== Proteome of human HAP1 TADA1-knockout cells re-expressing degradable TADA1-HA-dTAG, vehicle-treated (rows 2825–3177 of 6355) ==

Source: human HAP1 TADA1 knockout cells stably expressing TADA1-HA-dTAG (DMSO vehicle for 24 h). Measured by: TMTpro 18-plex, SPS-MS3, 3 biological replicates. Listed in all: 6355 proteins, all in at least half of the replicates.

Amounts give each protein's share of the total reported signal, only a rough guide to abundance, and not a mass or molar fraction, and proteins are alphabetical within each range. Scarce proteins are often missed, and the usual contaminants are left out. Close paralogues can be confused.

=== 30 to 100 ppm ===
AACS (Acetoacetyl-CoA synthetase); ACBD3 (Golgi resident protein GCP60); ACOT9 (Acyl-coenzyme A thioesterase 9, mitochondrial); ACTMAP (Actin maturation protease); ADA (Adenosine deaminase); ADAM10 (Disintegrin and metalloproteinase domain-containing protein 10); ADISSP (Adipose-secreted signaling protein); ADPGK (ADP-dependent glucokinase); AHCYL1 (S-adenosylhomocysteine hydrolase-like protein 1); ALDH4A1 (Delta-1-pyrroline-5-carboxylate dehydrogenase, mitochondrial); ALG1 (Chitobiosyldiphosphodolichol beta-mannosyltransferase); ANK3 (Ankyrin-3); ANKZF1 (tRNA endonuclease ANKZF1); ARFGEF1 (Brefeldin A-inhibited guanine nucleotide-exchange protein 1); ARFGEF2 (Brefeldin A-inhibited guanine nucleotide-exchange protein 2); ARHGEF7 (Rho guanine nucleotide exchange factor 7); ARID2 (AT-rich interactive domain-containing protein 2); ARID3B (AT-rich interactive domain-containing protein 3B); ARID4B (AT-rich interactive domain-containing protein 4B); ARL14EP (ARL14 effector protein); ARMC8 (Armadillo repeat-containing protein 8); ARPC1B (Actin-related protein 2/3 complex subunit 1B); AS3MT (Arsenite methyltransferase); ASCC1 (Activating signal cointegrator 1 complex subunit 1); ATG7 (Ubiquitin-like modifier-activating enzyme ATG7); ATP6V0A2 (V-type proton ATPase 116 kDa subunit a 2); AURKA (Aurora kinase A); BABAM2 (BRISC and BRCA1-A complex member 2); BAG5 (BAG family molecular chaperone regulator 5); BAX (Apoptosis regulator BAX).
BDH1 (D-beta-hydroxybutyrate dehydrogenase, mitochondrial); BDH2 (Dehydrogenase/reductase SDR family member 6); BIN1 (Myc box-dependent-interacting protein 1); BLTP3A (Bridge-like lipid transfer protein family member 3A); BRK1 (Protein BRICK1); BROX (BRO1 domain-containing protein BROX); BUD23 (18S rRNA (guanine-N(7))-methyltransferase); CAMSAP2 (Calmodulin-regulated spectrin-associated protein 2); CARNMT1 (Carnosine N-methyltransferase); CASC3 (Protein CASC3); CASP8 (Caspase-8); CC2D1A (Coiled-coil and C2 domain-containing protein 1A); CCDC12 (Coiled-coil domain-containing protein 12); CCDC137 (Coiled-coil domain-containing protein 137); CCNB2 (G2/mitotic-specific cyclin-B2); CD55 (Complement decay-accelerating factor); CDC45 (Cell division control protein 45 homolog); CENPH (Centromere protein H); CEP55 (Centrosomal protein of 55 kDa); CGGBP1 (CGG triplet repeat-binding protein 1); CHID1 (Chitinase domain-containing protein 1); CHMP2B (Charged multivesicular body protein 2b); CHP1 (Calcineurin B homologous protein 1); CISD2 (CDGSH iron-sulfur domain-containing protein 2); CLASRP (CLK4-associating serine/arginine rich protein); CLEC16A (Protein CLEC16A); CLNS1A (Methylosome subunit pICln); CMAS (N-acylneuraminate cytidylyltransferase); COA3 (Cytochrome c oxidase assembly factor 3 homolog, mitochondrial); COMT (Catechol O-methyltransferase).
COX5B (Cytochrome c oxidase subunit 5B, mitochondrial); CPNE1 (Copine-1); CSTF1 (Cleavage stimulation factor subunit 1); CTBP1 (C-terminal-binding protein 1); CTBP2 (C-terminal-binding protein 2); CTDP1 (RNA polymerase II subunit A C-terminal domain phosphatase); CZIB (CXXC motif containing zinc binding protein); DACH1 (Dachshund homolog 1); DCTN4 (Dynactin subunit 4); DDX55 (ATP-dependent RNA helicase DDX55); DGLUCY (D-glutamate cyclase, mitochondrial); DHX40 (Probable ATP-dependent RNA helicase DHX40); DIAPH3 (Protein diaphanous homolog 3); DLG1 (Disks large homolog 1); DNPEP (Aspartyl aminopeptidase); DOHH (Deoxyhypusine hydroxylase); DPP7 (Dipeptidyl peptidase 2); DTL (Denticleless protein homolog); DUS1L (tRNA-dihydrouridine(16/17) synthase [NAD(P)(+)]-like); DUS2 (tRNA-dihydrouridine(20) synthase [NAD(P)+]-like); DYNLL1 (Dynein light chain 1, cytoplasmic); EDRF1 (Erythroid differentiation-related factor 1); EIF4E2 (Eukaryotic translation initiation factor 4E type 2); EMC2 (ER membrane protein complex subunit 2); EMD (Emerin); ENOPH1 (Enolase-phosphatase E1); ENSA (Alpha-endosulfine); ERLIN1 (Erlin-1); ERVK-6/ERVK-7/ERVK-9/… (Endogenous retrovirus group K member 6 Gag polyprotein); EXOC3 (Exocyst complex component 3).
EZH2 (Histone-lysine N-methyltransferase EZH2); FADS1 (Acyl-CoA (8-3)-desaturase); FAHD2A/FAHD2B (Oxaloacetate tautomerase FAHD2A, mitochondrial); FBN2 (Fibrillin-2); FBXW11 (F-box/WD repeat-containing protein 11); FERMT1 (Fermitin family homolog 1); FHL2 (Four and a half LIM domains protein 2); FIBP (Acidic fibroblast growth factor intracellular-binding protein); FKBP15 (FK506-binding protein 15); GAA (Lysosomal alpha-glucosidase); GAB2 (GRB2-associated-binding protein 2); GADD45GIP1 (Large ribosomal subunit protein mL64); GALK2 (N-acetylgalactosamine kinase); GATM (Glycine amidinotransferase, mitochondrial); GET4 (Golgi to ER traffic protein 4 homolog); GFUS (GDP-L-fucose synthase); GGA1 (ADP-ribosylation factor-binding protein GGA1); GIT1 (ARF GTPase-activating protein GIT1); GMPPA (Mannose-1-phosphate guanylyltransferase regulatory subunit alpha); GMPR2 (GMP reductase 2); GNA13 (Guanine nucleotide-binding protein subunit alpha-13); GOLGA5 (Golgin subfamily A member 5); GOLM1 (Golgi membrane protein 1); GOSR1 (Golgi SNAP receptor complex member 1); GPAT3 (Glycerol-3-phosphate acyltransferase 3); GPC4 (Glypican-4); GPR107 (Protein GPR107); GSTA4 (Glutathione S-transferase A4); GSTCD (Glutathione S-transferase C-terminal domain-containing protein); GTF2H1 (General transcription factor IIH subunit 1).
HAGH (Hydroxyacylglutathione hydrolase, mitochondrial); HASPIN (Serine/threonine-protein kinase haspin); HAUS4 (HAUS augmin-like complex subunit 4); HAUS6 (HAUS augmin-like complex subunit 6); HDDC2 (5'-deoxynucleotidase HDDC2); HEBP1 (Heme-binding protein 1); HEBP2 (Heme-binding protein 2); HIKESHI (Protein Hikeshi); HINT2 (Adenosine 5'-monophosphoramidase HINT2); HIRIP3 (HIRA-interacting protein 3); HNRNPA1/HNRNPA1L3 (Heterogeneous nuclear ribonucleoprotein A1); HNRNPH2 (Heterogeneous nuclear ribonucleoprotein H2); HNRNPLL (Heterogeneous nuclear ribonucleoprotein L-like); HPCAL1/HPCA (Hippocalcin-like protein 1); HSF1 (Heat shock factor protein 1); IMP3 (U3 small nucleolar ribonucleoprotein protein IMP3); IMP4 (U3 small nucleolar ribonucleoprotein protein IMP4); ING1 (Inhibitor of growth protein 1); INTS7 (Integrator complex subunit 7); ITGA4 (Integrin alpha-4); ITGA6 (Integrin alpha-6); JAM3 (Junctional adhesion molecule C); KATNB1 (Katanin p80 WD40 repeat-containing subunit B1); KIDINS220 (Kinase D-interacting substrate of 220 kDa); KIF3A (Kinesin-like protein KIF3A); KLF16 (Krueppel-like factor 16); L2HGDH (L-2-hydroxyglutarate dehydrogenase, mitochondrial); LAMP1 (Lysosome-associated membrane glycoprotein 1); LAMTOR3 (Ragulator complex protein LAMTOR3); LCMT1 (Leucine carboxyl methyltransferase 1).
LGALS3BP (Galectin-3-binding protein); LIAT1 (Protein LIAT1); LIMD1 (LIM domain-containing protein 1); LRPAP1 (Alpha-2-macroglobulin receptor-associated protein); LSM7 (U6 snRNA-associated Sm-like protein LSm7); MAN2B1 (Lysosomal alpha-mannosidase); MAP1LC3B2/MAP1LC3B/MAP1LC3A (Microtubule-associated protein 1 light chain 3 beta 2); MAPKAPK3 (MAP kinase-activated protein kinase 3); MAPRE2 (Microtubule-associated protein RP/EB family member 2); MAZ (Myc-associated zinc finger protein); MECR (Enoyl-[acyl-carrier-protein] reductase, mitochondrial); MED12 (Mediator of RNA polymerase II transcription subunit 12); MEN1 (Menin); MEPCE (7SK snRNA methylphosphate capping enzyme); MINPP1 (Multiple inositol polyphosphate phosphatase 1); MIS18A (Protein Mis18-alpha); MMAB (Corrinoid adenosyltransferase MMAB); MOB4 (MOB-like protein phocein); MORF4L1 (Mortality factor 4-like protein 1); MORF4L2 (Mortality factor 4-like protein 2); MPHOSPH6 (M-phase phosphoprotein 6); MPP1 (55 kDa erythrocyte membrane protein); MRPL15 (Large ribosomal subunit protein uL15m); MRPL22 (Large ribosomal subunit protein uL22m); MRPL30 (Large ribosomal subunit protein uL30m); MRPL37 (Large ribosomal subunit protein mL37); MRPL4 (Large ribosomal subunit protein uL4m); MRPS10 (Small ribosomal subunit protein uS10m); MRPS12 (Small ribosomal subunit protein uS12m); MRPS16 (Small ribosomal subunit protein bS16m).
MRPS18B (Small ribosomal subunit protein mS40); MRPS26 (Small ribosomal subunit protein mS26); MRPS30 (Large ribosomal subunit protein mL65); MT-CO2 (Cytochrome c oxidase subunit 2); NBAS (NBAS subunit of NRZ tethering complex); NBN (Nibrin); NCK1 (SH2/SH3 adapter protein NCK1); NCOA5 (Nuclear receptor coactivator 5); NCOR1 (Nuclear receptor corepressor 1); NCS1 (Neuronal calcium sensor 1); NCSTN (Nicastrin); NDUFC2/NDUFC2-KCTD14 (NADH dehydrogenase [ubiquinone] 1 subunit C2); NDUFS8 (NADH dehydrogenase [ubiquinone] iron-sulfur protein 8, mitochondrial); NECTIN2 (Nectin-2); NEDD8 (Ubiquitin-like protein NEDD8); NHERF2 (Na(+)/H(+) exchange regulatory cofactor NHE-RF2); NQO1 (NAD(P)H dehydrogenase [quinone] 1); NSMCE1 (Non-structural maintenance of chromosomes element 1 homolog); NSUN6 (tRNA (cytosine(72)-C(5))-methyltransferase NSUN6); NUBP1 (Cytosolic Fe-S cluster assembly factor NUBP1); NUDT16L1 (Tudor-interacting repair regulator protein); NUDT2 (Bis(5'-nucleosyl)-tetraphosphatase [asymmetrical]); NUDT9 (ADP-ribose pyrophosphatase, mitochondrial); OBI1 (ORC ubiquitin ligase 1); ODR4 (Protein odr-4 homolog); OGFR (Opioid growth factor receptor); OSBPL11 (Oxysterol-binding protein-related protein 11); OSGEPL1 (tRNA N6-adenosine threonylcarbamoyltransferase, mitochondrial); OSTC (Oligosaccharyltransferase complex subunit OSTC); PAK1 (Serine/threonine-protein kinase PAK 1).
PALLD (Palladin); PAM16 (Mitochondrial import inner membrane translocase subunit TIM16); PAN2 (PAN2-PAN3 deadenylation complex catalytic subunit PAN2); PDCD10 (Programmed cell death protein 10); PDPK1/PDPK2P (3-phosphoinositide-dependent protein kinase 1); PDXK (Pyridoxal kinase); PIGT (GPI-anchor transamidase component PIGT); PIP4K2C (Phosphatidylinositol 5-phosphate 4-kinase type-2 gamma); PLBD2 (Putative phospholipase B-like 2); PLEKHA5 (Pleckstrin homology domain-containing family A member 5); PLGRKT (Plasminogen receptor (KT)); PML (Protein PML); PMS2 (Mismatch repair endonuclease PMS2); PNISR (Arginine/serine-rich protein PNISR); PODXL (Podocalyxin); POLG (DNA polymerase subunit gamma-1); POLR2J/POLR2J3/POLR2J2 (DNA-directed RNA polymerase II subunit RPB11-a); POLR3D (DNA-directed RNA polymerase III subunit RPC4); POLR3E (DNA-directed RNA polymerase III subunit RPC5); POMP (Proteasome maturation protein); PPFIA1 (Liprin-alpha-1); PPP2R5C (Serine/threonine-protein phosphatase 2A 56 kDa regulatory subunit gamma isoform); PPP4R3B (Serine/threonine-protein phosphatase 4 regulatory subunit 3B); PRKAA1 (5'-AMP-activated protein kinase catalytic subunit alpha-1); PROM1 (Prominin-1); PROSER2 (Proline and serine-rich protein 2); PTBP3 (Polypyrimidine tract-binding protein 3); PTGR1 (Prostaglandin reductase 1); PUM1 (Pumilio homolog 1); PURA (Transcriptional activator protein Pur-alpha).
PYCR3 (Pyrroline-5-carboxylate reductase 3); QTRT2 (Queuine tRNA-ribosyltransferase accessory subunit 2); RAB11FIP1 (Rab11 family-interacting protein 1); RAB5B (Ras-related protein Rab-5B); RAD18 (E3 ubiquitin-protein ligase RAD18); RANBP6 (Ran-binding protein 6); RAP2B (Ras-related protein Rap-2b); RASA1 (Ras GTPase-activating protein 1); RAVER1 (Ribonucleoprotein PTB-binding 1); RBM5 (RNA-binding protein 5); RDH13 (Retinol dehydrogenase 13); REEP5 (Receptor expression-enhancing protein 5); RHOG (Rho-related GTP-binding protein RhoG); RIOK1 (Serine/threonine-protein kinase RIO1); RMC1 (Regulator of MON1-CCZ1 complex); RMND1 (Required for meiotic nuclear division protein 1 homolog); RNASET2 (Ribonuclease T2); RNF213 (E3 ubiquitin-protein ligase RNF213); RNF25 (E3 ubiquitin-protein ligase RNF25); RPS19BP1 (Active regulator of SIRT1); RPS27 (Small ribosomal subunit protein eS27); RPS29 (Small ribosomal subunit protein uS14); RPTOR (Regulatory-associated protein of mTOR); RRP36 (Ribosomal RNA processing protein 36 homolog); RSRC1 (Serine/Arginine-related protein 53); RTN4IP1 (NAD(P)H oxidoreductase RTN4IP1, mitochondrial); SAMD4B (Protein Smaug homolog 2); SAR1B (Small COPII coat GTPase SAR1B); SCML2 (Sex comb on midleg-like protein 2); SDHC (Succinate dehydrogenase cytochrome b560 subunit, mitochondrial).
SEC61B (Protein transport protein Sec61 subunit beta); SF3B5 (Splicing factor 3B subunit 5); SH3BGRL (Adapter SH3BGRL); SHCBP1 (SHC SH2 domain-binding protein 1); SHQ1 (Protein SHQ1 homolog); SLC12A2 (Solute carrier family 12 member 2); SLC25A19 (Mitochondrial thiamine pyrophosphate carrier); SLC25A20 (Mitochondrial carnitine/acylcarnitine carrier protein); SLC39A14 (Metal cation symporter ZIP14); SLC43A3 (Equilibrative nucleobase transporter 1); SNAPIN (SNARE-associated protein Snapin); SPC24 (Kinetochore protein Spc24); SPECC1 (Cytospin-B); SPOUT1 (28S rRNA (uridine-N(3))-methyltransferase); SPR (Sepiapterin reductase); SRGAP2/SRGAP2B (SLIT-ROBO Rho GTPase-activating protein 2); SRSF10 (Serine/arginine-rich splicing factor 10); SRSF2 (Serine/arginine-rich splicing factor 2); SSNA1 (Microtubule nucleation factor SSNA1); SSR1 (Translocon-associated protein subunit alpha); SSU72 (RNA polymerase II subunit A C-terminal domain phosphatase SSU72); STEEP1 (STING ER exit protein); STXBP3 (Syntaxin-binding protein 3); SULT1A4/SULT1A3/SULT1A1 (Sulfotransferase 1A4); SURF2 (Surfeit locus protein 2); SURF4 (Surfeit locus protein 4); TAF7 (Transcription initiation factor TFIID subunit 7); TAMM41 (Phosphatidate cytidylyltransferase, mitochondrial); TBK1 (Serine/threonine-protein kinase TBK1); TBL1XR1 (F-box-like/WD repeat-containing protein TBL1XR1).
TBP/TBPL2 (TATA-box-binding protein); TCEAL4 (Transcription elongation factor A protein-like 4); TFB1M (Dimethyladenosine transferase 1, mitochondrial); TFCP2 (Alpha-globin transcription factor CP2); TIMM17A (Mitochondrial import inner membrane translocase subunit Tim17-A); TIMM23 (Mitochondrial import inner membrane translocase subunit Tim23); TIMM8B (Mitochondrial import inner membrane translocase subunit Tim8 B); TM9SF3 (Transmembrane 9 superfamily member 3); TM9SF4 (Transmembrane 9 superfamily member 4); TMEM109 (Voltage-gated monoatomic cation channel TMEM109); TMEM209 (Transmembrane protein 209); TMEM263 (Transmembrane protein 263); TMEM97 (Sigma intracellular receptor 2); TOR1AIP2 (Torsin-1A-interacting protein 2); TPPP3 (Tubulin polymerization-promoting protein family member 3); TRANK1 (TPR and ankyrin repeat-containing protein 1); TRAPPC3 (Trafficking protein particle complex subunit 3); TSEN34 (tRNA-splicing endonuclease subunit Sen34); TTI2 (TELO2-interacting protein 2); TUBB4A (Tubulin beta-4A chain); TUBGCP4 (Gamma-tubulin complex component 4); UAP1 (UDP-N-acetylhexosamine pyrophosphorylase); UBE2E1 (Ubiquitin-conjugating enzyme E2 E1); UBE2V2 (Ubiquitin-conjugating enzyme E2 variant 2); UBE2Z (Ubiquitin-conjugating enzyme E2 Z); UBL4A (Ubiquitin-like protein 4A); UBR7 (Putative E3 ubiquitin-protein ligase UBR7); UQCC2 (Ubiquinol-cytochrome c reductase complex assembly factor 2); UQCR10 (Cytochrome b-c1 complex subunit 9); UQCRB (Cytochrome b-c1 complex subunit 7).
UQCRH/UQCRHL (Cytochrome b-c1 complex subunit 6, mitochondrial); URI1 (Unconventional prefoldin RPB5 interactor 1); USP16 (Ubiquitin carboxyl-terminal hydrolase 16); USP36 (Ubiquitin carboxyl-terminal hydrolase 36); VARS2 (Valine--tRNA ligase, mitochondrial); VPS39 (Vam6/Vps39-like protein); VPS51 (Vacuolar protein sorting-associated protein 51 homolog); VRK2 (Serine/threonine-protein kinase VRK2); WARS2 (Tryptophan--tRNA ligase, mitochondrial); WASF2 (Actin-binding protein WASF2); WNK2 (Serine/threonine-protein kinase WNK2); YES1 (Tyrosine-protein kinase Yes); ZBTB10 (Zinc finger and BTB domain-containing protein 10); ZCCHC3 (Zinc finger CCHC domain-containing protein 3); ZMYM3 (Zinc finger MYM-type protein 3); ZNF14/ZNF670/ZNF25/… (Zinc finger protein 14); ZNF24 (Zinc finger protein 24); ZNF512B (Zinc finger protein 512B); ZNF516 (Zinc finger protein 516); ZNF592 (Zinc finger protein 592); ZNF687 (Zinc finger protein 687); ZNF706 (Zinc finger protein 706); ZZEF1 (Zinc finger ZZ-type and EF-hand domain-containing protein 1).